**Proximity labeling around RNA polymerase II subunit RPB9 in human HEK293 whole-cell lysates**

Human HEK293 cells were engineered to express RPB9 (POLR2I), a small subunit of RNA polymerase II, fused to miniTurbo. miniTurbo is an engineered biotin ligase that tags proteins lying within a few nanometres of the fusion once biotin is supplied. Biotinylated proteins were captured from whole-cell lysates with streptavidin and identified by mass spectrometry. Cells expressing miniTurbo on its own served as the control for background labeling and for proteins that bind streptavidin.

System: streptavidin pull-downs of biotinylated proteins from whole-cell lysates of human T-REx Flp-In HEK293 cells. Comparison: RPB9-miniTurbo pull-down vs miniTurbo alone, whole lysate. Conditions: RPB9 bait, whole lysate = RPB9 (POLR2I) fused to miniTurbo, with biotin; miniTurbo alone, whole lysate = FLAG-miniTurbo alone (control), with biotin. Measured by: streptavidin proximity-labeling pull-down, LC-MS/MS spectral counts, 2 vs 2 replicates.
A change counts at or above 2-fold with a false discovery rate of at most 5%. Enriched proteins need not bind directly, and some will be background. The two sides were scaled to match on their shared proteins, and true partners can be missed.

Of 5641 proteins tested, 21 were enriched.

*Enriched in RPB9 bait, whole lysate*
gene	accession	description	factor	consistent_replicates	q
INTS1	Q8N201	Integrator complex subunit 1	37-fold	2/2	0.01
PHF8	Q9UPP1	Histone lysine demethylase PHF8	33-fold	2/2	0.04
POLR2I	P36954	DNA-directed RNA polymerase II subunit RPB9	15-fold	2/2	0.02
NELFA	Q9H3P2	Negative elongation factor A	15-fold	2/2	0.01
RECQL5	O94762	ATP-dependent DNA helicase Q5	14-fold	2/2	0.04
TCEA1	P23193	Transcription elongation factor A protein 1	14-fold	2/2	0.01
NUDCD2	Q8WVJ2	NudC domain-containing protein 2	8.4-fold	2/2	0.03
PHF3	Q92576	PHD finger protein 3	5.8-fold	2/2	0.01
ELOA	Q14241	Elongin-A	5.2-fold	2/2	0.01
GTF2A1	P52655	Transcription initiation factor IIA subunit 1	4.6-fold	2/2	0.02
PPP1R10	Q96QC0	Serine/threonine-protein phosphatase 1 regulatory subunit 10	3.9-fold	2/2	0.01
WDR82	Q6UXN9	WD repeat-containing protein 82	3.8-fold	2/2	0.03
POLR2A	P24928	DNA-directed RNA polymerase II subunit RPB1	3.5-fold	2/2	0.03
POLR2B	P30876	DNA-directed RNA polymerase II subunit RPB2	3.5-fold	2/2	0.04
TCP1	P17987	T-complex protein 1 subunit alpha	2.9-fold	2/2	0.01
CDC73	Q6P1J9	Parafibromin	2.7-fold	2/2	0.04
PCBP2	Q15366	Poly(rC)-binding protein 2	2.5-fold	2/2	0.03
NONO	Q15233	Non-POU domain-containing octamer-binding protein	2.3-fold	2/2	0.01
CCT8	P50990	T-complex protein 1 subunit theta	2.2-fold	2/2	0.02

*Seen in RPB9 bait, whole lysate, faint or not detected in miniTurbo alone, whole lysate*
gene	accession	protein_name	replicates_detected
REXO1	Q8N1G1	RNA exonuclease 1 homolog	2/2
TAF9	Q16594	Transcription initiation factor TFIID subunit 9	2/2

The enriched proteins are mostly RNA polymerase II machinery: the core subunits RPB1 and RPB2, elongation regulators TFIIS (TCEA1), elongin A and NELF-A, the PAF complex member parafibromin, Integrator subunit 1, and the PNUTS–WDR82 phosphatase module. The strong signal for RPB9 itself partly reflects the bait fusion. The chaperonin subunits TCP1 and CCT8 are also enriched, and may reflect folding or assembly of the newly made fusion protein rather than transcriptional contacts.